# Metabolites in heart of young male C57BL/6J mice injected with PBS

Hearts were taken from young male C57BL/6J mice 3 hours after an intraperitoneal injection of PBS. They served as vehicle controls in a study of alpha-ketoglutarate supplementation. Metabolites were measured by targeted LC-MS/MS in negative ion mode.

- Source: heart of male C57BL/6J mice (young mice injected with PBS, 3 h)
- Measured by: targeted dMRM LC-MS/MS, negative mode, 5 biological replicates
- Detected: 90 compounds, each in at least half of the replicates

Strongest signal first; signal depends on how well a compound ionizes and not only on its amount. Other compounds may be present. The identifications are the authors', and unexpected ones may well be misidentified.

Malic acid; Taurine; Glutamic acid; Glycerol 3-phosphate; Succinic acid; Aspartic acid; Glutathione; IMP; 3-Hydroxybutyric acid; Arabinose 5-phosphate; Pantothenic acid; Creatine.
dGMP; Hypoxanthine; Xanthine; Glutathione disulfide; Uridine; N-Acetylaspartic acid; Glutamine; Uric acid; cis-Aconitic acid; Methionine; UMP; NAD+.
Sedoheptulose 7-phosphate; Malonic acid; Tryptophan; Uracil; Tyrosine; Adenine; Adenylosuccinic acid; Carnitine; Ketovaleric acid; Xanthosine; Nicotinic acid mononucleotide; Threonine.
Mevalonic acid; CMP; 2-Oxoglutaric acid; Dihydroxyacetone phosphate; Taurocholic acid; Adenosine; Homocitric acid; N-Acetylglucosamine phosphate; Citrulline; Serine; Pyruvic acid; Phosphoethanolamine.
N-Acetylneuraminic acid; dGDP; 5'-Methylthioadenosine; Arginine; S-Adenosylhomocysteine; Creatinine; Histidine; 2-Phosphoglyceric acid; Ketoleucine; Itaconic acid; Phosphoenolpyruvic acid; gamma-Glutamylcysteine.
UDP-N-acetylglucosamine; Gluconic acid; Thiamine; Asparagine; N-Acetylglutamic acid; N-Acetylaspartylglutamic acid; N-Carbamoylaspartic acid; Deoxyribose 5-phosphate; dTDP; FAD; Argininosuccinic acid; cAMP.
Allantoin; Pyridoxal 5'-phosphate; Maleic acid; Isoleucine; Riboflavin; Orotic acid; trans-4-Hydroxyproline; dGTP; 4-Pyridoxic acid; Glyceric acid; dCMP; Glycine.
UDP; Leucine; Nicotinic acid; Proline; Fructose 1,6-bisphosphate; dAMP.

Malic acid, taurine, glutamate and glycerol 3-phosphate lead the list, and taurine is known to be very abundant in cardiac muscle. Targeted intensities depend on how well each compound ionizes, so ranks between different metabolites are only approximate. Taurocholic acid is a bile acid and most likely comes from blood in the tissue.